# Phosphosite changes in human MIA PaCa-2 pancreatic cancer spheroids after 24 h of ARS-1620

MIA PaCa-2 is a KRAS G12C-mutant pancreatic cancer line. ARS-1620 reacts covalently with the mutant cysteine of inactive, GDP-bound KRAS G12C, blocking downstream RAF–MEK–ERK and related signalling. Cells grown as spheroids in ultra-low-adherence plates received 3.3 µM ARS-1620 or DMSO for 24 hours. Phosphopeptides were enriched by IMAC and measured label-free.

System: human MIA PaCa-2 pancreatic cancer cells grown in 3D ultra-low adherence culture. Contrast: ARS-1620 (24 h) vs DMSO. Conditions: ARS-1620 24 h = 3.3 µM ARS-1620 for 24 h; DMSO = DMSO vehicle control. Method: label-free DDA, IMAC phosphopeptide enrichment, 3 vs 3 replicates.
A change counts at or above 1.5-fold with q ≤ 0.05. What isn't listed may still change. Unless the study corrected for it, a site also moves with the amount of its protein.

Of 4905 phosphorylation sites tested, 56 were higher and 11 lower in “ARS-1620 24 h” than in “DMSO”.

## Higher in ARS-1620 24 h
EIF5B S186 [O60841]  19x, q=0.03
SRRM1 S211 [Q8IYB3]  15x, q=0.05
TRA2A S20 [Q13595]  12x, q=0.03
TRA2A S18 [Q13595]  11x, q=0.01
SRSF2 S208 [Q01130]  11x, q=0.04
NCL S580 [P19338]  11x, q=0.02
SUB1 S17 [P53999]  8.6x, q=0.04
POU2F1 S278 [P14859]  8.4x, q=0.02
NGDN S232 [Q8NEJ9]  7.8x, q=0.03
APOOL S203 [Q6UXV4]  7.5x, q=0.05
RBBP7 S3 [Q16576]  7.5x, q=0.03
TOP1 S2 [P11387]  7.2x, q=0.03
PPIL1 S149 [Q9Y3C6]  6.9x, q=0.04
SRRM2 S1653 [Q9UQ35]  6.6x, q=0.04
GTF2I T8 [P78347]  6.4x, q=0.04
SRSF5 S250 [Q13243]  6.4x, q=0.03
VIM S25 [P08670]  6x, q=0.03
KRT8 S258 [P05787]  5.9x, q=0.04
MAP4 S1145 [P27816]  5.8x, q=0.03
SRSF7 S192 [Q16629]  5.6x, q=0.01
LMNA S636 [P02545]  5.5x, q=0.02
TAGLN2 S185 [P37802]  5.5x, q=0.03
HNRNPH1 S23 [P31943]  5.4x, q=0.04
XRCC6 S560 [P12956]  5.3x, q=0.04
SRSF7 S233 [Q16629]  5.2x, q=0.05
ACACA S1259 [Q13085]  5.1x, q=0.04
SRSF2 S206 [Q01130]  5.1x, q=0.03
TMPO S224 [P42167]  5x, q=0.05
SRSF1 S227 [Q07955]  4.8x, q=0.03
SF3A3 S295 [Q12874]  4.5x, q=0.04
SRRM2 S1657 [Q9UQ35]  4.4x, q=0.05
MAPK14 S2 [Q16539]  4.2x, q=0.04
HSPB1 S199 [P04792]  4.1x, q=0.03
H1-10 S2 [Q92522]  4.1x, q=0.05
CBX3 S176 [Q13185]  4x, q=0.03
BNIP3L S118 [O60238]  3.9x, q=0.04
TCEAL3 S125 [Q969E4]  3.9x, q=0.05
TPR S2050 [P12270]  3.9x, q=0.03
SUPT5H S804 [O00267]  3.9x, q=0.04
H2AX S140 [P16104]  3.9x, q=0.04
UBXN4 S180 [Q92575]  3.8x, q=0.04
DDX39A S183 [O00148]  3.8x, q=0.04
ZNF638 S605 [Q14966]  3.7x, q=0.04
SON S1952 [P18583]  3.7x, q=0.05
HP1BP3 S6 [Q5SSJ5]  3.6x, q=0.04
UTP3 S150 [Q9NQZ2]  3.5x, q=0.03
PPIG S397 [Q13427]  3.4x, q=0.05
TOP1 S10 [P11387]  3.3x, q=0.03
TRA2A S2 [Q13595]  3.2x, q=0.04
HMGN4 S80 [O00479]  2.9x, q=0.04
ACIN1 S328 [Q9UKV3]  2.9x, q=0.04
HMGA1 S44 [P17096]  2.9x, q=0.04
CELF1 S28 [Q92879]  2.8x, q=0.05
PRPF38B S268 [Q5VTL8]  2.7x, q=0.05
PPP1R7 S12 [Q15435]  2.5x, q=0.05
H1-5 S2 [P16401]  2.3x, q=0.05

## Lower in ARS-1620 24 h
CDK12 S332 [Q9NYV4]  12x, q=0.01
EML4 S176 [Q9HC35]  7.5x, q=0.05
ATXN2L S111 [Q8WWM7]  7.2x, q=0.04
F2R S418 [P25116]  3.8x, q=0.04
TP53BP1 S1678 [Q12888]  3.3x, q=0.04
HUWE1 S3919 [Q7Z6Z7]  3.3x, q=0.05
NUCKS1 S181 [Q9H1E3]  3.1x, q=0.04
CDK1/CDK2 Y15 [P06493]  3x, q=0.05
LIMA1 S490 [Q9UHB6]  3x, q=0.04
VIM S73 [P08670]  2.8x, q=0.05
AFF4 S487 [Q9UHB7]  2.7x, q=0.05

Sites that rise include many on SR-domain splicing proteins, among them SRSF1, SRSF2, SRSF5, SRSF7, TRA2A, SRRM1 and SRRM2. Among the decreases is the inhibitory Y15 site shared by CDK1 and CDK2. The shift is strongest at this time point and much weaker at 6 and 72 h.